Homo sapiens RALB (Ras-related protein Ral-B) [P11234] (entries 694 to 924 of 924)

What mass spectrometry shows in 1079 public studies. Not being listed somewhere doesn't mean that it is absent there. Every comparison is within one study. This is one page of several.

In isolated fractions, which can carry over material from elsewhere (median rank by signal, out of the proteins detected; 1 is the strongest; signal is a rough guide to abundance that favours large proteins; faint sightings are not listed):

PLB-985 cells, extracellular vesicles (Homo sapiens with Aspergillus fumigatus): rank 310 of 1500 (1 study)
HEK293T cells, mitochondria: rank 430 of 2900 (1 study)
ARPE-19 cells, extracellular vesicles: rank 340 of 1700 (1 study)
NCI-H358 cells in decellularized lung scaffold, extracellular matrix extract (Homo sapiens with Rattus norvegicus): rank 460 of 3000 (1 study)
U2OS cells, mitochondrial membranes: rank 510 of 3600 (1 study)
PC-3 cells, membranes: rank 570 of 4600 (1 study)
NCCIT cells, membranes: rank 500 of 3400 (1 study)
brain microvascular endothelial cells, extracellular vesicles: rank 460 of 2900 (1 study)
AGS cells, extracellular vesicles: rank 340 of 1400 (1 study)
blood plasma, extracellular vesicles: rank 400 of 2000 (4 studies, 100 to 620)
AGS cells, extracellular vesicles (Homo sapiens with Helicobacter pylori): rank 360 of 1600 (1 study)
umbilical vein endothelial cells, mitochondria: rank 490 of 2900 (1 study)
Caco-2 cells, extracellular vesicles: rank 390 of 1700 (1 study)
fibroblasts, mitochondria-enriched membranes: rank 530 of 3100 (1 study)
lung adenocarcinoma cell lines, membranes: rank 470 of 2200 (1 study)
16HBE14o- cells, microvesicles (Homo sapiens with Mycobacteroides abscessus): rank 680 of 4500 (1 study)
LAPC-4 cells, extracellular vesicles: rank 760 of 5600 (1 study)
brain microvascular endothelial cells, extracellular vesicles (Homo sapiens with Escherichia coli): rank 350 of 1200 (1 study)
HCT116 cells, extracellular vesicles: rank 440 of 1800 (1 study)
neuroblastoma xenograft, plasma membrane: rank 670 of 4300 (1 study)
middle frontal gyrus, membranes: rank 440 of 1700 (1 study)
K562 cells, mitochondria: rank 600 of 3100 (1 study)
glomerulus, cellular fraction: rank 510 of 2300 (1 study)
myoblasts, membranes: rank 600 of 3000 (1 study)
16HBE14o- cells, microvesicles: rank 680 of 3800 (1 study)
MDA-MB-231 cells, extracellular vesicles: rank 500 of 2000 (4 studies, 110 to 610)
MRC-5 cells, membranes: rank 590 of 2800 (1 study)
IMR-90 cells, soluble fraction: rank 950 of 7100 (1 study)
COLO 205 cells, extracellular vesicles: rank 520 of 2100 (1 study)
SH-SY5Y cells, mitochondria: rank 660 of 3000 (1 study)
nasal epithelial cells, mucus: rank 770 of 4000 (1 study)
platelets, secretome: rank 540 of 1900 (1 study)
iPSC-derived motor neurons, synaptosomes: rank 720 of 3300 (1 study)
HEK293T cells, extracellular vesicles: rank 710 of 3100 (2 studies, 410 to 1000)
kidney tubulointerstitium, cellular fraction: rank 560 of 2000 (1 study)
LoVo cells, extracellular vesicles: rank 570 of 2000 (1 study)
HEK293 cells, mitochondria: rank 900 of 4900 (2 studies, 820 to 980)
breast adipose tissue, extracellular vesicles: rank 610 of 2300 (1 study)
virions (Zaire ebolavirus with Homo sapiens): rank 760 of 3300 (1 study)
MIA PaCa-2 cells, membranes: rank 630 of 2300 (1 study)
bronchial epithelial cells, mucus: rank 840 of 4000 (1 study)
MOLM-14 cells, extracellular vesicles: rank 720 of 2800 (1 study)
BEAS-2B cells, cytoplasm: rank 840 of 3800 (1 study)
HCT116 cells, membranes: rank 880 of 3800 (1 study)
glioblastoma cells, mitochondria-associated membranes: rank 1300 of 7500 (1 study)
SK-BR-3 cells, membranes: rank 720 of 2500 (1 study)
fibroblasts, nucleus: rank 1200 of 6600 (1 study)
U2OS cells, mitochondria-enriched membranes: rank 940 of 3900 (1 study)
spinal cord, synaptoneurosomes: rank 1200 of 5500 (1 study)
fibroblasts, nucleus (Homo sapiens with Murine respirovirus): rank 1300 of 6600 (1 study)
liver, microsomes: rank 1100 of 3800 (1 study)
rhabdomyosarcoma cells, membranes: rank 1300 of 4500 (1 study)
foreskin fibroblasts, cytoplasm: rank 1700 of 5900 (1 study)

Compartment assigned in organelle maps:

plasma membrane: U2OS cells, Flp-In 293 cells, MRC-5 cells, fibroblasts, HFFF2 cells, liver, HEK293 cells, SGBS adipocytes, SGBS preadipocytes, THP-1 cells, iNeurons, CFBE41o- cells, A549 cells

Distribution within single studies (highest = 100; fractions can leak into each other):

biliary tract cancer cell lines 100, pancreas cancer cell lines 77, kidney cancer cell lines 74, upper aerodigestive tract cancer cell lines 73, down to haematopoietic and lymphoid cancer cell lines 29
HBMEC/ciB cells plasma membrane 100, hCMEC/D3 cells plasma membrane 63, HBMEC/ciB cells crude membranes 54, hCMEC/D3 cells crude membranes 48
SK-BR-3 cells 100, HCC1954 cells 88, HCC1569 cells 78, MCF7 cells 72, down to HCC1187 cells 37
SUM185PE cells 100, HCC1937 cells 77, MDA-MB-468 cells 54, MDA-MB-231 cells 50, down to HCC1599 cells 34
foreskin fibroblasts 100, embryoid bodies 49, induced pluripotent stem cells 24
HT-29 cells 100, RKO cells 32, induced pluripotent stem cells 15
foreskin fibroblasts 100, embryoid bodies 65, embryonic stem cells 46
A-498 cells 100, ECRF24 cells 99, Caki-2 cells 76, ACHN cells 67, down to Caki-1 cells 35
SKM-1 cells 100, U-937 cells 88, ME-1 cells 75, MOLM-13 cells 74, down to Kasumi-1 cells 14
RPMI-7951 cells 100, SK-MEL-3 cells 84, G-361 cells 71, SK-MEL-1 cells 54, down to A375 cells 31
COG-LL-355h cells 100, TALL-104 cells 94, KOPN-8 cells 93, COG-LL-356h cells 93, down to PF-382 cells 15
SU.86.86 cells 100, TT cells 42, COR-L24 cells 38, KYSE-270 cells 37
Caco-2 cells membranes 100, SK-BR-3 cells membranes 27, PNT2 cells membranes 11
iPSC-derived endothelial cells 100, HUVEC 62, induced pluripotent stem cells 13
fractions of trophectoderm stem cells: extracellular vesicles 100, nanovesicles 8, whole 4
CAL-33 cells 100, SK-N-AS cells 88, HEK293T cells 34, Jurkat cells 24
skull 100, vertebra 89, pelvis 36
RPE1 cells 100, U2OS cells 77, HCT116 cells 57, HEK293T cells 37
AsPC-1 cells 100, Panc 10.05 cells 92, SW1990 cells 56, HPAC cells 25, down to PANC-1 cells 16
SNU-387 cells 100, SNU-182 cells 92, Huh-6 cells 82, PH5CH cells 77, down to PH5CH-LTm cells 47
NCI-H1975 cells culture medium 100, NCI-H1437 cells culture medium 64, NCI-H23 cells culture medium 34
astrocytes 100, GIN8 cells 56, GIN28 cells 50, GIN31 cells 50
fractions of DiFi cells: extracellular vesicles 100, heavy extracellular vesicles 17
fractions of HEK293T cells: REEP5-positive ER membrane vesicles 100, microsomes 49, whole 22
fractions of MDA-MB-231 cells: large extracellular vesicles 100, small extracellular vesicles 92, motile vesicles 52, blebbisomes 49

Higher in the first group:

PeS-9 (4 µM, 48 h) vs DMSO vehicle, in human 22Rv1 prostate cancer cells: quantified only in PeS-9 48 h (n=3)
gemcitabine (20 nM, 24 h) vs untreated, in human A375 melanoma cells: 1.5x (n=3)
CR-1-31-B (10 nM, 36 h) vs DMSO, in human A375 melanoma cells: 1.6x (n=4)
paraquat (100 µM, 24 h) vs untreated, in primary human brain microvascular endothelial cells: 1.6x (n=3)
day 25 vs day 0 of differentiation, in human cerebral organoids derived from stem cells: 1.4x (n=4)
day 43 vs day 0 of differentiation, in human cerebral organoids derived from stem cells: 1.5x (n=4)
day 70 vs day 0 of differentiation, in human cerebral organoids derived from stem cells: 1.4x (n=4)
day 120 vs day 0 of differentiation, in human cerebral organoids derived from stem cells: 1.4x (n=4)
cortical organoids (IDMA medium) vs undifferentiated iPSCs, in 10-week cortical organoids differentiated from human induced pluripotent stem cells vs human induced pluripotent stem cells (UCLiOO017-A-1 line): 5x (n=3)
cortical organoids (BrainPhys medium) vs undifferentiated iPSCs, in 10-week cortical organoids differentiated from human induced pluripotent stem cells vs human induced pluripotent stem cells (UCLiOO017-A-1 line): 2.5x (n=3)
14 days of differentiation (PBS) vs undifferentiated, in human neural stem cells differentiated in culture for 14 days vs human neural stem cells in culture: 1.6x (n=3)
embryoid bodies vs iPSCs, in embryoid bodies differentiated from human hi12 iPSCs vs human hi12 induced pluripotent stem cells: 1.9x (n=3)
embryoid body differentiation vs undifferentiated stem cells, in embryoid bodies differentiated from human HS980 embryonic stem cells vs human HS980 embryonic stem cells: 1.4x (n=3)
toxic epidermal necrolysis vs healthy skin, in pan-cytokeratin-positive keratinocytes laser-microdissected from FFPE skin biopsies of people: 2.5x (n=5)
doxycycline-induced EWSR1-FLI1 knockdown vs untreated, in human EW-1 Ewing sarcoma cells with doxycycline-inducible EWSR1-FLI1 shRNA: 1.5x (n=3)
doxycycline-induced EWSR1-ERG knockdown vs untreated, in human EW-3 Ewing sarcoma cells with doxycycline-inducible EWSR1-ERG shRNA: 1.6x (n=3)
doxycycline-induced EWSR1-FLI1 knockdown vs untreated, in human EW-7 Ewing sarcoma cells with doxycycline-inducible EWSR1-FLI1 shRNA: 1.8x (n=3)
Alzheimer's disease (Braak 4-6) vs non-demented controls (Braak 0-3), in frontal cortex tissue homogenates from human donors: 2.1x (n=30)
chronic heat stress 39 °C for 4 days vs 37 °C, wild type, in human HEK293T cells: 1.6x (n=3)
14 days on 3D PDMS scaffolds vs day 0, in CD34-positive hematopoietic stem cells from mobilized peripheral blood of healthy donors, expanded in vitro: 1.8x (n=4)
day 12 of hepatogenic differentiation vs day 0 undifferentiated, in human induced pluripotent stem cells undergoing hepatogenic differentiation: 4.1x (n=4)
day 12 of HC3X differentiation vs day 0 undifferentiated, in human induced pluripotent stem cells undergoing hepatogenic differentiation: 3.8x (n=4)
day 20 of HC3X differentiation vs day 0 undifferentiated, in human induced pluripotent stem cells undergoing hepatogenic differentiation: 4.5x (n=4)
HNF4A DNA-binding domain deletion vs wild type, at day 9, in hepatic progenitor cells (day 9 of differentiation) derived from human embryonic stem cells: 1.7x (n=4)
serum-free substitute vs fetal bovine serum at seeding, 1 week culture, in 3D spheroids of primary human hepatocytes: 1.7x (n=4)
venetoclax-azacitidine resistant subline vs parental, in human HL-60 acute myeloid leukemia cells: 2.5x (n=4)
ATRA (10 µM, 72 h) vs no ATRA, wild type, in human HL-60 cells: quantified only in WT 72 h ATRA (n=2)
Torin2 (24 h) vs DMSO, in human HMC3 microglial cells: 1.6x (n=3)
PHD2 and GSTP1 double knockout vs control, in human HT29 colorectal cancer cells: 1.6x (n=3)
induced hepatocytes vs iPSCs, both control, in induced hepatocytes differentiated from human iPSCs in culture vs human induced pluripotent stem cells: 3.1x (n=5)
day 7 of neuronal induction vs undifferentiated iPSCs, in human iPSC-derived cells carrying doxycycline-inducible NGN2, cultured feeder-free: 2x (n=3)
day 14 of neuronal induction vs undifferentiated iPSCs, in human iPSC-derived cells carrying doxycycline-inducible NGN2, cultured feeder-free: 2.6x (n=3)
aneurysm tissue without thrombus vs control aorta, in infrarenal abdominal aorta tissue from human adults: 2.4x (n=5)
lesional vs non-lesional skin of psoriasis patients, in laser-microdissected inner epidermis (excluding stratum corneum) of human skin biopsies: 1.5x (n=8)
lesional psoriasis skin vs healthy control skin, in laser-microdissected inner epidermis (excluding stratum corneum) of human skin biopsies: 1.9x (n=8)
iPSC-derived endothelial cells (day 21) vs undifferentiated iPSCs, in human iPSC-derived endothelial cells vs human induced pluripotent stem cells: 7.3x (n=3)
day 17 of differentiation vs day 0, in human induced pluripotent stem cells differentiated into keratinocytes in culture: 2.5x (n=5)
day 7 of neuronal differentiation vs undifferentiated iPSCs, in human KOLF2.1J iPSCs differentiated into neurons in culture: 3.2x (n=5)
day 10 of neuronal differentiation vs undifferentiated iPSCs, in human KOLF2.1J iPSCs differentiated into neurons in culture: 3.2x (n=5)
day 14 of neuronal differentiation vs undifferentiated iPSCs, in human KOLF2.1J iPSCs differentiated into neurons in culture: 4.4x (n=5)
day 21 of neuronal differentiation vs undifferentiated iPSCs, in human KOLF2.1J iPSCs differentiated into neurons in culture: 5.1x (n=5)
day 28 of neuronal differentiation vs undifferentiated iPSCs, in human KOLF2.1J iPSCs differentiated into neurons in culture: 6.1x (n=5)
day 4 of differentiation vs day 0 iPSCs, in human Ff-I01 iPSCs differentiated into hepatocyte-like cells in 2D culture: 1.7x (n=2)
day 7 of differentiation vs day 0 iPSCs, in human Ff-I01 iPSCs differentiated into hepatocyte-like cells in 2D culture: 4.5x (n=3)
day 9 of differentiation vs day 0 iPSCs, in human Ff-I01 iPSCs differentiated into hepatocyte-like cells in 2D culture: 4.3x (n=3)
day 11 of differentiation vs day 0 iPSCs, in human Ff-I01 iPSCs differentiated into hepatocyte-like cells in 2D culture: 3.6x (n=3); this study has 3 more such comparisons
PMA vs untreated, in SNORD127-inactivated cells, in human K562 cells with SNORD127 gene inactivated: 1.6x (n=3)
MYLIP knockdown vs non-targeting control, in lysosomes isolated by Lyso-IP from human K562 CRISPRi cells (total lysosomal extract): 1.9x (n=3)
severe alcohol-related hepatitis vs healthy liver, in RIPA-soluble protein fraction of human liver tissue: 1.5x (n=11)
day 15 of differentiation vs day 0, wild type, in human LUHMES cells differentiated towards neurons in culture: quantified only in WT day 15 (n=3)
CL1-5 cell line vs CL1-0 cell line, in membrane proteins from human lung adenocarcinoma cell lines: 1.9x (n=3)
TGF-β1 vs untreated, in human LX-2 hepatic stellate cell line lysates: 2.6x (n=6)
TGF-β1 vs untreated, in conditioned medium of human LX-2 hepatic stellate cell line: 1.6x (n=4)
TGF-β1 (10 days) vs untreated, in human MCF10A cells: 1.4x (n=2)
long-term estrogen-deprived (LTED) vs parental, both serum-starved and unstimulated, in human MCF7 breast cancer cells: 2.5x (n=3)
long-term estrogen-deprived (LTED) cells in their own estrogen-free medium vs parental cells in normal medium, in human MCF7 breast cancer cells: 2.6x (n=3)
long-term estrogen deprivation vs parental regular medium, in human MCF7 breast cancer cells: 2.1x (n=3)
palbociclib (7 days) vs DMSO, in serum-containing medium, in human MDA-MB-231 breast cancer cells: 1.6x (n=2)
palbociclib (7 days) vs DMSO, serum-free medium for the last 24 h, in human MDA-MB-231 breast cancer cells: 1.4x (n=3)
wild-type COX4I1 cDNA vs empty vector, in mitochondria isolated from COX4I1-knockout human MOLM-13 leukemia cells: 1.4x (n=3)
100 nM crenolanib vs DMSO control, in extracellular vesicles secreted by human MOLM-14 acute myeloid leukemia cells: 1.4x (n=3)
10 nM crenolanib plus 50 nM HPI-1 vs DMSO control, in extracellular vesicles secreted by human MOLM-14 acute myeloid leukemia cells: 1.3x (n=3)
interferon gamma (M1 polarisation) vs M-CSF-only control, in surface proteins of human monocyte-derived macrophages differentiated in culture from CD14+ blood monocytes: 2.4x (n=2)
CAF-induced MDSC vs immature dendritic cells, in monocyte-derived myeloid cells from healthy human blood donors: 2.4x (n=3)
day 59 duct-like organoids vs day 13 pancreatic progenitors, in pancreatic cells differentiated in vitro from human embryonic stem cell line HUES8: 2x (n=3)
long-term zinc treatment vs untreated, in human PC-3 prostate cancer cells: 1.6x (n=3)
cisplatin-induced drug-resistant cells vs parental, in single human PC3 prostate cancer cells: 1.9x (n=72)
day 3 vs day 0 of neuronal induction, 2D culture, in human ReNcell neural stem cells differentiated into neurons: 1.6x (n=2)
day 8 vs day 0 of neuronal induction, 2D culture, in human ReNcell neural stem cells differentiated into neurons: 1.9x (n=2)
day 18 vs day 0 of neuronal induction, 2D culture, in human ReNcell neural stem cells differentiated into neurons: 2.1x (n=2)
day 8 vs day 0 of neuronal induction, 3D culture, in human ReNcell neural stem cells differentiated into neurons: 1.5x (n=2)
day 18 vs day 0 of neuronal induction, 3D culture, in human ReNcell neural stem cells differentiated into neurons: 1.6x (n=2)
palbociclib alone (enlarged) vs palbociclib plus Torin1 for 6 days, in human RPE1 cells arrested in G1 with palbociclib: 1.6x (n=3)
enlarged cells vs contact-inhibited cells, both in palbociclib for 6 days, in human RPE1 cells arrested in G1 with palbociclib: 1.5x (n=3)
retinoic acid (7 days) vs vehicle, in human SH-SY5Y neuroblastoma cells: quantified only in RA 7 d (n=3)
FT671 vs DMSO, undifferentiated, in human SH-SY5Y neuroblastoma cells: 2.8x (n=3)
retinoic acid in 10% FBS for 6 days vs undifferentiated, in human SH-SY5Y neuroblastoma cells: 1.9x (n=3)
retinoic acid in 3% FBS for 6 days vs undifferentiated, in human SH-SY5Y neuroblastoma cells: 1.7x (n=3)
4 days vs 0 min of differentiation, in human pluripotent stem cells differentiating into cerebral organoids: 1.4x (n=4)
8 days vs 0 min of differentiation, in human pluripotent stem cells differentiating into cerebral organoids: 1.5x (n=4)
MZ1-resistant vs parental, in human SUM159 breast cancer cells: 1.9x (n=4)
hypoxia vs normoxia, both at pH 6.4, in human SW1222 colorectal cancer cells: 1.7x (n=3)
acidic pH 6.4 vs pH 7.4, both in hypoxia, in human SW1222 colorectal cancer cells: 2.2x (n=3)
MVA infection (12 h) vs mock-infected (12 h), in PMA-differentiated human THP-1 macrophages: 1.4x (n=2)
PMA-differentiated M0 macrophages vs undifferentiated THP-1 monocytes, in PMA-differentiated human THP-1 macrophages vs human THP-1 cells: 1.8x (n=3)
2% DMSO vs N2B27 medium without DMSO, in human naive pluripotent stem cells differentiated in 2D culture toward trophectoderm: 1.6x

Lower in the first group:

22Rv1 prostate cancer cells vs benign RWPE-1 cells, both in MEM, in human 22Rv1 prostate cancer cells vs human RWPE-1 benign prostate epithelial cells: 2.8x (n=3)
thalidomide-degrader-resistant vs parental, in human A1847 ovarian cancer cells: 2.1x (n=4)
EBV infection (2 days) vs uninfected, in primary B cells isolated from human peripheral blood and cultured: 1.6x (n=3)
EBV infection (4 days) vs uninfected, in primary B cells isolated from human peripheral blood and cultured: 1.8x (n=3)
EBV infection (7 days) vs uninfected, in primary B cells isolated from human peripheral blood and cultured: 1.8x (n=3)
EBV infection (14 days) vs uninfected, in primary B cells isolated from human peripheral blood and cultured: 1.8x (n=3)
EBV infection (28 days) vs uninfected, in primary B cells isolated from human peripheral blood and cultured: 1.5x (n=3)
COVID-19 patients vs healthy controls, in high-abundance-protein-depleted serum from adult humans: 1.5x (n=7)
active MSC-EV preparations vs platelet lysate EV control, in extracellular vesicles from conditioned medium of human bone marrow mesenchymal stromal cells vs extracellular vesicles prepared from unconditioned platelet lysate-supplemented culture medium: 1.4x (n=3)
MARCHF6 knockout vs non-targeting control, in human HEK293T cells: 1.7x (n=3)
HNF4A DNA-binding domain deletion vs wild type, at day 16, in immature hepatocytes (day 16 of differentiation) derived from human embryonic stem cells: 1.5x (n=4)
HCMV infection (48 h) vs mock, in ZAP knockout cells, in human HFF-1 foreskin fibroblasts: 1.7x (n=4)
iPSC 201B7 vs parental dermal fibroblasts, in human induced pluripotent stem cells 201B7 vs human dermal fibroblasts HDF1388 in culture: 6.8x (n=3)
passage 0 vs day 17 of differentiation, in human induced pluripotent stem cells differentiated into keratinocytes in culture: 1.8x (n=5)
RNF19B activation vs non-targeting control, both after CTL019 CAR-T cells, in human JeKo-1 mantle cell lymphoma cells with CRISPR activation: 2.5x (n=3)
chronic BRAF-inhibitor resistant vs parental, both DMSO-treated, in human K029A melanoma cells: 1.6x (n=3)
differentiation day 3 (72 h) vs proliferating myoblasts (day -1), in immortalized human KM155C25 skeletal muscle satellite cells: 1.5x (n=3)
differentiation day 4 (96 h) vs proliferating myoblasts (day -1), in immortalized human KM155C25 skeletal muscle satellite cells: 1.5x (n=3)
LNCaP prostate cancer cells vs benign RWPE-1 cells, both in MEM, in human LNCaP prostate cancer cells vs human RWPE-1 benign prostate epithelial cells: 2.2x (n=3)
palbociclib (7 days) vs DMSO, in serum-free culture medium of human MDA-MB-231 breast cancer cells: 1.6x (n=3)
radioresistant OE33R vs parental radiosensitive OE33P, in human OE33 oesophageal adenocarcinoma cells: 1.7x (n=4)
sotorasib (5 days) vs DMSO, in human pancreatic ductal adenocarcinoma cells: 1.6x (n=3)
APBD vs healthy control, untreated, after 48 h starvation, in cultured human skin fibroblasts: 1.9x (n=3)

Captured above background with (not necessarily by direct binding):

wild-type KRAS PhastID pull-down vs no-bait control, in PhastID proximity-labeling streptavidin pull-downs from human A549 cells: quantified only in KRAS WT bait (n=3)
KRAS G12C PhastID pull-down vs no-bait control, in PhastID proximity-labeling streptavidin pull-downs from human A549 cells: quantified only in KRAS G12C bait (n=3)
CD9-TurboID vs cytosolic TurboID, 60 min biotin, in streptavidin pull-downs of biotinylated proteins from CD9-knockout human A549 lung epithelial cells: quantified only in CD9 uninfected 60 min (n=3)
CD9-TurboID vs cytosolic TurboID, 240 min biotin, in streptavidin pull-downs of biotinylated proteins from CD9-knockout human A549 lung epithelial cells: quantified only in CD9 uninfected 240 min (n=3)
6psHA pull-down vs biotin alone, in pull-downs with NeutrAvidin beads from lysates of human bone marrow stromal cells: quantified only in 6psHA (n=5)
MyrPalm-BirA* with biotin vs non-targeted BirA*, in streptavidin pull-downs from sucrose-gradient fractions of human cells expressing MyrPalm-BirA* vs streptavidin pull-downs from sucrose-gradient fractions of human cells expressing BirA*: quantified only in MyrPalm plus biotin (n=2)
APEX2-CFTR WT pull-down vs non-transfected cells, in streptavidin pull-downs of biotinylated proteins from human HEK293 cells: quantified only in APEX2-CFTR WT (n=3)
with hydroxylamine vs without hydroxylamine, in acyl-biotin exchange pull-downs from human HEK293T cells: quantified only in with hydroxylamine (n=2)
alk-16 labelling vs DMSO, both hydroxylamine eluted, in click chemistry streptavidin pull-downs (hydroxylamine eluted) from human HEK293T cells: quantified only in alk-16 (n=3)
lysosomal APEX2 (LAMP1) vs cytosolic APEX2 (NES), in streptavidin pull-downs of APEX2-biotinylated proteins from human HEK293T cells: 2.6x (n=3)
late endosome/lysosome APEX2 (LAMTOR1) vs cytosolic APEX2 (NES), in streptavidin pull-downs of APEX2-biotinylated proteins from human HEK293T cells: 2.1x (n=3)

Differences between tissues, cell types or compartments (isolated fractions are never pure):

EV-rich SEC fraction vs bulk protein SEC fraction, in Homo sapiens ascites: 6.7x higher (n=12)
density fraction 4 (endo-lysosomal-enriched EVs) vs fraction 1 (plasma membrane-enriched EVs), in extracellular vesicles isolated by density gradient from postmortem brain tissue of individuals with Alzheimer's disease: 2.2x lower (n=8)
density fraction 7 (mitochondria-enriched EVs) vs fraction 4 (endo-lysosomal-enriched EVs), in extracellular vesicles isolated by density gradient from postmortem brain tissue of individuals with Alzheimer's disease: 2.1x lower (n=8)
density fraction 8 vs fraction 1, in extracellular vesicles isolated by density gradient from postmortem brain tissue of individuals with Alzheimer's disease: 4x lower (n=5)
immune-enriched vs tumor-enriched cellular neighborhood, in archival FFPE triple-negative breast cancer tissue, laser-microdissected cellular neighborhoods: 1.7x higher (n=4)
membrane/organelle fraction vs cytosol, resting cells, in Homo sapiens CD4+ T cells: 3.2x higher (n=3)
isolated cerebral vessels vs bulk cortical tissue, in cortical brain tissue of healthy adult humans: 3.1x higher (n=4)
exomeres vs extracellular vesicle pellet, 2D culture, in conditioned medium of human DiFi colorectal cancer cells: 11x lower (n=3)
supermeres vs extracellular vesicle pellet, 2D culture, in conditioned medium of human DiFi colorectal cancer cells: quantified only in EV pellet 2D (n=3)
heavy EVs vs small EVs, in conditioned medium of human DiFi colorectal cancer cells grown in a 3D hollow-fiber bioreactor: 2.8x lower (n=4)
non-vesicular fraction vs small EVs, in conditioned medium of human DiFi colorectal cancer cells grown in a 3D hollow-fiber bioreactor: quantified only in Small EVs (n=4)
fibroblasts vs iPSCs, in Homo sapiens: 4x higher (n=3)
foreskin fibroblasts vs H9 embryonic stem cells, in Homo sapiens: 1.7x higher (n=3)
foreskin fibroblasts vs HS980 embryonic stem cells, in Homo sapiens: 2.1x higher (n=3)
plasma membrane vs crude membrane in HBMEC/ciB cells, in Homo sapiens HBMEC/ciB cells: 1.7x higher (n=3)
immortalized HCMEC/D3 cells vs primary HBMVEC, in Homo sapiens: 2x lower (n=3)
microsomes vs cell lysate, in human HEK293T cells expressing cleavable epitope-tagged REEP5: 2.1x higher (n=3)
HT-29 cells vs iPSCs, in Homo sapiens: 6.6x higher (n=3)
HUVECs vs iPSCs, in Homo sapiens: 4.9x higher (n=3)
30,000 g pellet vs 10,000 g pellet, in extracellular vesicles from conditioned medium of human Jurkat cells: 2.2x higher (n=3)
100,000 g pellet vs 10,000 g pellet, in extracellular vesicles from conditioned medium of human Jurkat cells: 2.1x higher (n=3)
liver sinusoidal endothelial cells vs hepatocytes, in Homo sapiens: 1.8x higher (n=3)
MoVes vs small EVs, in extracellular vesicles from human MDA-MB-231 breast cancer cells: 1.6x lower (n=3)
islets vs exocrine tissue, non-pregnant, in Homo sapiens: 1.6x lower (n=6)
skull vs pelvis, in Homo sapiens: 2.4x higher (n=15)
small extracellular vesicles vs cell lysate, in human SW480 colorectal cancer cells: 29x higher (n=3)
large extracellular vesicles vs cell lysate, in human SW480 colorectal cancer cells: 20x higher (n=3)
small membrane-bound remnants vs cell lysate, in human SW480 colorectal cancer cells: 5.6x higher (n=3)
small extracellular vesicles vs cell lysate, in human SW620 colorectal cancer cells: 32x higher (n=3)
large extracellular vesicles vs cell lysate, in human SW620 colorectal cancer cells: 27x higher (n=3)
small membrane-bound remnants vs cell lysate, in human SW620 colorectal cancer cells: 11x higher (n=3)
extracellular vesicles vs whole cell lysate, in Homo sapiens trophectoderm stem cells: 29x higher (n=6)